**Pigs GPI-anchor transamidase component PIGS in Rattus norvegicus**

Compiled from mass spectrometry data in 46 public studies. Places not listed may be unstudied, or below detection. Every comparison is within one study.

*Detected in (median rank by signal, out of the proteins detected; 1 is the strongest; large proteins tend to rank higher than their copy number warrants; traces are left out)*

  RCS cells: no. 640 of 3400 (1 study)
  INS-1 832/13 cells: no. 1100 of 3200 (1 study)
  oligodendrocyte precursor cells: no. 1200 of 3400 (1 study)
  cortical neurons: no. 1500 of 4700 (1 study)
  INS-1E cells: no. 2600 of 10000 (1 study)
  glomerulus: no. 2000 of 6200 (1 study)
  heart ventricle: no. 1200 of 2100 (1 study)
  cardiomyocyte-neuron co-culture: no. 1400 of 2500 (1 study)
  kidney tubules: no. 2200 of 5900 (1 study)
  Sertoli cells: no. 1900 of 4400 (1 study)
  cardiomyocytes: no. 1900 of 4000 (3 studies, 1500 to 3200)
  ovary: no. 1500 of 2300 (1 study)
  cultured neuronal cells: no. 2500 of 6300 (1 study)
  brain: no. 1900 of 3600 (4 studies, 1300 to 2300)
  cardiac fibroblasts: no. 1700 of 2800 (1 study)
  INS-1 cells: no. 2300 of 5000 (1 study)
  primitive heart tube: no. 3000 of 7100 (1 study)
  prostate: no. 2300 of 3900 (1 study)
  left ventricle: no. 2700 of 5400 (1 study)
  astrocytes: no. 2200 of 3700 (1 study)
  spinal cord: no. 2900 of 6200 (3 studies, 1700 to 3700)
  heart: no. 3000 of 6700 (1 study)
  PC12 cells: no. 2200 of 3600 (1 study)
  hippocampus: no. 3100 of 6800 (4 studies, 2100 to 3500)
  NR8383 cells: no. 2900 of 6000 (1 study)
  nucleus accumbens: no. 2700 of 4600 (1 study)
  atrial cardiomyocytes: no. 2600 of 4400 (1 study)
  heart primordium: no. 3400 of 7200 (1 study)
  frontal cortex: no. 3100 of 5800 (2 studies, 3000 to 3100)
  right atrium: no. 3100 of 5700 (1 study)
  left atrium: no. 3100 of 5600 (1 study)
  spermatocytes: no. 2700 of 4300 (1 study)
  liver: no. 2800 of 4400 (4 studies, 2100 to 4800)
  kidney: no. 3700 of 7600 (2 studies, 3600 to 3800)
  spermatids: no. 2800 of 4200 (1 study)
  right ventricle: no. 3200 of 5300 (1 study)
  cerebellar white matter: no. 3100 of 4900 (1 study)
  bone marrow mesenchymal stromal cells: no. 3900 of 7300 (1 study)
  cerebellum molecular layer: no. 3500 of 5100 (1 study)
  neurointermediate lobe of pituitary: no. 4800 of 7400 (2 studies, 4300 to 5400)

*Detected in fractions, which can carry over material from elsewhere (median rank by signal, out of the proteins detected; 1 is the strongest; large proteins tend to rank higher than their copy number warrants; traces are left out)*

  INS-1E cells, membranes: no. 1400 of 9300 (1 study)
  L6 myoblasts, membranes: no. 1700 of 6200 (1 study)

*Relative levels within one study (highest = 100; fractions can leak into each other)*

  fractions of INS-1E cells: membranes 100, whole 44, nucleus 24, cytoplasm 4

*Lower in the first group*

  Rbm20 knockout vs wild type [ventricular heart tissue of 3-week-old rats]: 1.5x (n=8)
  7-day myotubes vs undifferentiated myoblasts [membrane-enriched fraction of rat L6 myoblast cell line differentiated into myotubes]: 1.6x (n=3)

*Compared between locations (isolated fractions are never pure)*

  cytoplasm vs total lysate [Rattus norvegicus INS-1E cells]: 16x lower (n=3)
  membrane fraction vs total lysate [Rattus norvegicus INS-1E cells]: 1.7x higher (n=3)
  nucleus vs total lysate [Rattus norvegicus INS-1E cells]: 1.9x lower (n=3)